== Protein changes after 48 h of putrescine starvation in Leishmania donovani ornithine decarboxylase-deletion promastigotes (1 to 203 of 815) ==

Leishmania donovani promastigotes lacking ornithine decarboxylase were grown with putrescine, washed into putrescine-free medium, and sampled after 48 h for comparison with cells taken just before the switch. These mutants stop proliferating soon after putrescine is withdrawn and die within about two weeks.

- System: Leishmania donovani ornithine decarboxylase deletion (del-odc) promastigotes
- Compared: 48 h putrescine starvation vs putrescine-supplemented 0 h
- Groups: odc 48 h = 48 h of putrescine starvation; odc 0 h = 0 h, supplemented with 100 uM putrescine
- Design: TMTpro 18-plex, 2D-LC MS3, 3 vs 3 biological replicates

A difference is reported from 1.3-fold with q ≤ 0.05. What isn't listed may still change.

Of 5908 proteins compared, 196 were higher and 619 lower in “odc 48 h” than in “odc 0 h”.

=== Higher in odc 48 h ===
gene,protein,factor,same_direction_in,q
LDBPK_151300b,IQ calmodulin-binding motif family protein,10-fold,3/3,3e-05
LDBPK_231750,"Ciliary basal body-associated, B9 family protein",6.8-fold,3/3,0.0009
LDBPK_091170,Uncharacterized protein,5.5-fold,3/3,2e-05
LDBPK_341430,Uncharacterized protein,4.5-fold,3/3,0.05
LDBPK_352690,Uncharacterized protein,4-fold,3/3,0.006
LDBPK_091050,Chorein N-terminal domain-containing protein,3.9-fold,3/3,0.002
LDBPK_141570,Uncharacterized protein,2.7-fold,3/3,0.0001
LDBPK_342230,Tr-type G domain-containing protein,2.4-fold,3/3,0.0003
LDBPK_081220,Dimethylargininase,2.4-fold,3/3,2e-05
LDBPK_190970,4-coumarate:coa ligase-like protein,2.2-fold,3/3,0.0007
LDBPK_280850,"Putative dual-specificity protein phosphatase, putative",2.2-fold,3/3,0.002
LDBPK_061320,"Pteridine transporter, putative",2.1-fold,3/3,8e-05
LDBPK_281250,"Long-chain-fatty-acid-coA ligase protein,putative",2-fold,3/3,0.004
LDBPK_111210,"ATP-binding cassette protein subfamily A, member 2, putative",1.9-fold,3/3,0.003
LDBPK_313060,NAD(+) diphosphatase,1.9-fold,3/3,0.0006
LDBPK_290640,"ATP-binding cassette protein subfamily A, member 10, putative",1.9-fold,3/3,0.0001
LDBPK_291380,Uncharacterized protein,1.9-fold,3/3,0.001
LDBPK_281180,ATP-grasp domain-containing protein,1.9-fold,3/3,0.04
LDBPK_110620,Uncharacterized protein,1.9-fold,3/3,0.005
LDBPK_210730,Metallo-beta-lactamase family-like protein,1.8-fold,3/3,0.002
LDBPK_282560,WW domain-containing protein,1.8-fold,3/3,0.0005
LDBPK_352600,"Cytochrome P450 reductase, putative",1.7-fold,3/3,7e-05
LDBPK_041030,"COPI associated protein, putative",1.7-fold,3/3,0.002
LDBPK_343710,Protein-serine/threonine kinase,1.7-fold,3/3,0.04
LDBPK_364600,Alternative oxidase,1.7-fold,3/3,0.005
LDBPK_131040,AB hydrolase-1 domain-containing protein,1.7-fold,3/3,0.0008
LDBPK_281300,Copine i-like protein,1.7-fold,3/3,0.01
LDBPK_271060,Protein phosphatase,1.7-fold,3/3,0.002
LDBPK_210070,Uncharacterized protein,1.6-fold,3/3,0.006
LDBPK_010050,Propionyl-CoA carboxylase,1.6-fold,3/3,0.0003
LDBPK_060910,"Acyl-coenzyme a dehydrogenase, putative",1.6-fold,3/3,6e-05
LDBPK_363620,NIPSNAP domain-containing protein,1.6-fold,3/3,0.0007
LDBPK_312230,ARM-like helical domain-containing protein,1.6-fold,3/3,5e-05
LDBPK_363580,Vacuolar protein sorting-associated protein-like protein,1.6-fold,3/3,0.01
LDBPK_365700,DAO domain-containing protein,1.6-fold,3/3,0.0003
LDBPK_270760,Uncharacterized protein,1.6-fold,3/3,0.001
LDBPK_332880,Eukaryotic translation initiation factor 5B,1.6-fold,3/3,6e-05
LDBPK_250110,Uncharacterized protein,1.6-fold,3/3,0.0006
LDBPK_282700,"Acyl-CoA dehydrogenase, putative",1.6-fold,3/3,6e-05
LDBPK_323280,"ATP-binding cassette protein subfamily B, member 3, putative",1.6-fold,3/3,0.005
LDBPK_292420,Enoyl-CoA hydratase/isomerase-like protein,1.6-fold,3/3,7e-05
LDBPK_251180,Knr4/Smi1-like domain-containing protein,1.6-fold,3/3,9e-05
LDBPK_365470,"Glycosyl hydrolase, putative",1.6-fold,3/3,0.0007
LDBPK_161000,"Protein kinase, putative",1.6-fold,3/3,0.008
LDBPK_050520,Nuclear receptor binding factor-like protein,1.6-fold,3/3,6e-05
LDBPK_363000,Uncharacterized protein,1.6-fold,3/3,0.006
LDBPK_364000,Aminomethyltransferase,1.5-fold,3/3,0.004
LDBPK_312100,Uncharacterized protein,1.5-fold,3/3,0.002
LDBPK_351410,RRM domain-containing protein,1.5-fold,3/3,0.005
LDBPK_343250,Uncharacterized protein,1.5-fold,3/3,0.008
LDBPK_290670,zf-C2HE domain-containing protein,1.5-fold,3/3,0.02
LDBPK_181330,C3H1-type domain-containing protein,1.5-fold,3/3,0.008
LDBPK_280240,Glycerol-3-phosphate dehydrogenase,1.5-fold,3/3,0.0001
LDBPK_364500,PH domain-containing protein,1.5-fold,3/3,0.01
LDBPK_362980,"Phytochelatin synthase, putative",1.5-fold,3/3,0.0002
LDBPK_331500,Guanine nucleotide-binding protein subunit beta-like protein,1.5-fold,3/3,0.05
LDBPK_354420,PGAP1-like family protein,1.5-fold,3/3,0.0008
LDBPK_231120,Cytosolic leucyl aminopeptidase,1.5-fold,3/3,0.0003
LDBPK_160150,"Eukaryotic translation initiation factor 1A, putative",1.5-fold,3/3,0.008
LDBPK_070870,6-phosphofructo-2-kinase-like protein,1.5-fold,3/3,0.0008
LDBPK_211540,RING-type domain-containing protein,1.5-fold,3/3,0.02
LDBPK_201300,Uncharacterized protein,1.5-fold,3/3,0.0003
LDBPK_030490,Uncharacterized protein,1.5-fold,3/3,0.004
LDBPK_120830,Puromycin-sensitive aminopeptidase-like protein,1.5-fold,3/3,0.003
LDBPK_241780,"Ubiquitin-conjugating enzyme e2, putative",1.5-fold,3/3,0.01
LDBPK_151630,"Protein kinase, putative",1.5-fold,3/3,0.02
LDBPK_283140,Glutamate dehydrogenase,1.5-fold,3/3,0.0001
LDBPK_323840,Uncharacterized protein,1.5-fold,3/3,0.002
LDBPK_354390,Uncharacterized protein,1.5-fold,3/3,0.006
LDBPK_281710,Phosphonopyruvate decarboxylase-like protein,1.5-fold,3/3,0.009
LDBPK_343170,Uncharacterized protein,1.5-fold,3/3,0.005
LDBPK_362780,Methyltransf_11 domain-containing protein,1.5-fold,3/3,0.007
LDBPK_362470,"Short-chain dehydrogenase, putative",1.5-fold,3/3,0.03
LDBPK_241810,GCV_T domain-containing protein,1.5-fold,3/3,0.007
LDBPK_283180,C3H1-type domain-containing protein,1.5-fold,3/3,0.04
LDBPK_301680,CRAL-TRIO domain-containing protein,1.5-fold,3/3,0.003
LDBPK_340830,Serine/threonine-protein phosphatase,1.4-fold,3/3,0.008
LDBPK_365910,DAO domain-containing protein,1.4-fold,3/3,0.01
LDBPK_321660,Mannose-6-phosphate isomerase,1.4-fold,3/3,0.001
LDBPK_261530,"Trifunctional enzyme alpha subunit, mitochondrial-like protein",1.4-fold,3/3,0.0007
LDBPK_231280,HIT domain-containing protein,1.4-fold,3/3,0.007
LDBPK_161590,Uncharacterized protein,1.4-fold,3/3,0.001
LDBPK_171060,PDEase domain-containing protein,1.4-fold,3/3,0.001
LDBPK_321300,PTHB1 N-terminus family protein,1.4-fold,3/3,0.04
LDBPK_320390,Uncharacterized protein,1.4-fold,3/3,0.01
LDBPK_280250,"Propionyl-coa carboxylase beta chain, putative",1.4-fold,3/3,0.002
LDBPK_220770,"Protein kinase, putative",1.4-fold,3/3,0.02
LDBPK_291230,Tryparedoxin-like protein,1.4-fold,3/3,0.0004
LDBPK_260780,Glutathione peroxidase,1.4-fold,3/3,0.003
LDBPK_303160,"S-adenosylmethionine decarboxylase proenzyme-like, putative",1.4-fold,3/3,0.04
LDBPK_365560,Uncharacterized protein,1.4-fold,3/3,0.01
LDBPK_141200,"WD domain, G-beta repeat family protein",1.4-fold,3/3,0.001
LDBPK_364510,Trypanothione synthetase-like protein,1.4-fold,3/3,0.03
LDBPK_331560,"RNA-binding protein, putative",1.4-fold,3/3,0.04
LDBPK_141450,Inositol-3-phosphate synthase,1.4-fold,3/3,0.002
LDBPK_363230,Lipoyl(octanoyl) transferase,1.4-fold,3/3,0.002
LDBPK_171580,Ferrochelatase-like protein,1.4-fold,3/3,0.001
LDBPK_230630,Oxidoreductase-like protein,1.4-fold,3/3,0.005
LDBPK_301040,Autophagy_protein_5_(ATG5)/GeneDB:LmjF.30.0980,1.4-fold,3/3,0.02
LDBPK_323830,"Enoyl-CoA hydratase/isomerase family protein, putative",1.4-fold,3/3,0.0008
LDBPK_241640,RRM domain-containing protein,1.4-fold,3/3,0.0002

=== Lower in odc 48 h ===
gene,protein,factor,same_direction_in,q
LDBPK_332260,Kinesin-like protein,9.9-fold,3/3,6e-05
LDBPK_161220,"60S ribosomal protein L39, putative",8.8-fold,3/3,0.01
LDBPK_131290,Uncharacterized protein,7.5-fold,3/3,7e-05
LDBPK_331550,RRM domain-containing protein,4-fold,3/3,0.002
LDBPK_210850,Uncharacterized protein,3.8-fold,3/3,1e-05
LDBPK_220100,"Amino acid permease, putative",3.8-fold,3/3,6e-05
LDBPK_331200,DUF7497 domain-containing protein,3.8-fold,3/3,0.001
LDBPK_101440,Phosphate transporter,3.6-fold,3/3,0.0005
LDBPK_150430,"60S acidic ribosomal protein, putative",3.3-fold,3/3,0.001
LDBPK_351050,Cupin_5 domain-containing protein,3.2-fold,3/3,2e-05
LDBPK_313050,Squalene synthase,3.2-fold,3/3,4e-05
LDBPK_262590,Uncharacterized protein,3.2-fold,3/3,4e-05
LDBPK_241710,Fatty acyl-CoA reductase,3.2-fold,3/3,4e-05
LDBPK_010540,"Long chain fatty acid CoA ligase, putative",3.1-fold,3/3,0.0003
LDBPK_241110,Hypothetical predicted multipass transmembrane protein,3-fold,3/3,0.0007
LDBPK_140470,Cystathionine beta-lyase-like protein,2.9-fold,3/3,2e-05
LDBPK_342390,Uncharacterized protein,2.9-fold,3/3,9e-05
LDBPK_351900,"60S Ribosomal protein L36, putative",2.9-fold,3/3,1e-05
LDBPK_072480,60S acidic ribosomal protein P0,2.9-fold,3/3,1e-05
LDBPK_366560,"Glucose transporter, lmgt1",2.9-fold,3/3,7e-05
LDBPK_363550,60S ribosomal protein L29,2.8-fold,3/3,3e-05
LDBPK_280980,Ribonucleoside-diphosphate reductase,2.8-fold,3/3,1e-05
LDBPK_140710,Elongation of fatty acids protein,2.8-fold,3/3,1e-05
LDBPK_350600,60S ribosomal protein L18a,2.8-fold,3/3,1e-05
LDBPK_131410,"60S ribosomal protein L44, putative",2.8-fold,3/3,1e-05
LDBPK_352230,"60S ribosomal protein L12, putative",2.7-fold,3/3,3e-05
LDBPK_282050,"Zinc transporter, putative",2.7-fold,3/3,3e-05
LDBPK_366520,"Carboxypeptidase, putative",2.7-fold,3/3,0.001
LDBPK_353730,"Ribulose-phosphate 3-epimerase, putative",2.7-fold,3/3,7e-05
LDBPK_312130,Uncharacterized protein,2.7-fold,3/3,0.0005
LDBPK_240040,"60S ribosomal protein L17, putative",2.7-fold,3/3,5e-05
LDBPK_211450,Thymidine kinase,2.7-fold,3/3,1e-05
LDBPK_353810,"60S ribosomal protein L27A/L29, putative",2.7-fold,3/3,1e-05
LDBPK_030240,"Ribosomal protein L38, putative",2.7-fold,3/3,1e-05
LDBPK_040070,DNA topoisomerase type IB small subunit,2.6-fold,3/3,3e-05
LDBPK_311850,Amino acid permease,2.6-fold,3/3,0.001
LDBPK_170990,META domain-containing protein,2.6-fold,3/3,0.0005
LDBPK_020710,"Peptidyl-dipeptidase, putative",2.6-fold,3/3,1e-05
LDBPK_252490,Integral membrane protein,2.6-fold,3/3,0.0003
LDBPK_242140,"60S ribosomal protein L26, putative",2.6-fold,3/3,1e-05
LDBPK_111110,"60S ribosomal protein L28, putative",2.6-fold,3/3,2e-05
LDBPK_352040,60S ribosomal protein L32,2.6-fold,3/3,1e-05
LDBPK_343440,"60S ribosomal protein L21, putative",2.6-fold,3/3,5e-05
LDBPK_060420,Uncharacterized protein,2.6-fold,3/3,0.0005
LDBPK_212190,60S ribosomal protein L37a,2.5-fold,3/3,3e-05
LDBPK_200660,Uncharacterized protein,2.5-fold,3/3,0.0001
LDBPK_040750,"60S ribosomal protein L10, putative",2.5-fold,3/3,0.0002
LDBPK_044360,2-Hacid_dh_C domain-containing protein,2.5-fold,3/3,2e-05
LDBPK_361300,Uncharacterized protein,2.5-fold,3/3,0.0003
LDBPK_311200,Cytochrome b5 heme-binding domain-containing protein,2.5-fold,3/3,0.0002
LDBPK_351870,"60S ribosomal protein L5, putative",2.5-fold,3/3,1e-05
LDBPK_272080,Uncharacterized protein,2.5-fold,3/3,0.0003
LDBPK_322830,60S ribosomal protein L27,2.5-fold,3/3,1e-05
LDBPK_350240,60S ribosomal protein L30,2.5-fold,3/3,3e-05
LDBPK_060410,"60S ribosomal protein L19, putative",2.5-fold,3/3,1e-05
LDBPK_070740,Uncharacterized protein,2.5-fold,3/3,0.002
LDBPK_362190,TPR repeat family protein,2.5-fold,3/3,0.0008
LDBPK_353330,"60S ribosomal subunit protein L31, putative",2.5-fold,3/3,6e-05
LDBPK_070910,Flavoprotein subunit-like protein,2.5-fold,3/3,0.0003
LDBPK_292570,"60S ribosomal protein L13, putative",2.5-fold,3/3,6e-05
LDBPK_363930,"60S ribosomal protein L34, putative",2.5-fold,3/3,2e-05
LDBPK_080810,Uncharacterized protein,2.5-fold,3/3,1e-05
LDBPK_353840,"60S ribosomal protein L23, putative",2.4-fold,3/3,1e-05
LDBPK_211290,"60S ribosomal protein L9, putative",2.4-fold,3/3,0.0005
LDBPK_323320,"Ribosomal protein L3, putative",2.4-fold,3/3,1e-05
LDBPK_251130,MGT2 magnesium transporter,2.4-fold,3/3,6e-05
LDBPK_140180,"Carboxypeptidase, putative",2.4-fold,3/3,0.001
LDBPK_262350,"60S ribosomal protein L35, putative",2.4-fold,3/3,0.0002
LDBPK_260160,"60S ribosomal protein L7, putative",2.4-fold,3/3,1e-05
LDBPK_332400,Uncharacterized protein,2.4-fold,3/3,0.0003
LDBPK_040690,"Axonemal dynein light chain, putative",2.4-fold,3/3,0.0002
LDBPK_303780,"60S acidic ribosomal protein P2, putative",2.4-fold,3/3,0.0009
LDBPK_060590,"60S ribosomal protein L23a, putative",2.4-fold,3/3,2e-05
LDBPK_060300,MYND finger domain-like protein,2.3-fold,3/3,0.0001
LDBPK_070640,Sel1 repeat family protein,2.3-fold,3/3,0.005
LDBPK_212090,60S ribosomal protein L32,2.3-fold,3/3,0.0001
LDBPK_350840,"Aspartate aminotransferase, putative",2.3-fold,3/3,1e-05
LDBPK_071020,Splicing factor ptsr1-like protein,2.3-fold,3/3,3e-05
LDBPK_070550,60S ribosomal protein L7a,2.3-fold,3/3,1e-05
LDBPK_050930,"Ubiquitin-conjugating enzyme, putative",2.3-fold,3/3,0.002
LDBPK_360660,Ubiquitin-60S ribosomal protein L40,2.3-fold,3/3,0.0007
LDBPK_352260,Kinetoplastid membrane protein-11,2.3-fold,3/3,0.001
LDBPK_251300,Uncharacterized protein,2.3-fold,3/3,0.0001
LDBPK_200490,Ribosomal RNA-processing protein 8,2.3-fold,3/3,5e-05
LDBPK_231320,Stealth_CR2 domain-containing protein,2.3-fold,3/3,0.003
LDBPK_321780,Uncharacterized protein,2.3-fold,3/3,0.0005
LDBPK_363430,"60S ribosomal protein L22, putative",2.3-fold,3/3,4e-05
LDBPK_343970,Uncharacterized protein,2.2-fold,3/3,0.005
LDBPK_230190,Uncharacterized protein,2.2-fold,3/3,3e-05
LDBPK_342920,CCHC-type domain-containing protein,2.2-fold,3/3,0.002
LDBPK_291160,"Ribosomal protein L1a, putative",2.2-fold,3/3,0.0004
LDBPK_110530,Glycosyltransferase 61 catalytic domain-containing protein,2.2-fold,3/3,0.0002
LDBPK_361900,"Ras-like small GTPases, putative",2.2-fold,3/3,9e-05
LDBPK_342240,"Ribosomal protein l35a, putative",2.2-fold,3/3,0.0001
LDBPK_101010,Uncharacterized protein,2.2-fold,3/3,0.001
LDBPK_302230,DUF155 domain-containing protein,2.2-fold,3/3,0.0002
LDBPK_261680,Sphingolipid 4-desaturase,2.2-fold,3/3,2e-05
LDBPK_010520,"Fatty acyl CoA synthetase 2, putative",2.2-fold,3/3,0.001
LDBPK_150060,MIF4G domain-containing protein,2.2-fold,3/3,3e-05
LDBPK_272020,"RNA-binding protein, putative",2.2-fold,3/3,0.0001
LDBPK_070950,Membrane-associated protein,2.2-fold,3/3,0.01
LDBPK_230520,Uncharacterized protein,2.2-fold,3/3,5e-05

Many large ribosomal subunit proteins fall, among them L39, L36, L29, L18a and the acidic protein P0, fitting a halt in growth and protein synthesis. Amino acid, phosphate, glucose and zinc transporters and sterol and fatty-acid synthesis enzymes also decrease, whereas a ciliary B9 family protein and an IQ calmodulin-binding protein rise strongly. The starved cells were also transferred to fresh medium, so time in new culture may contribute.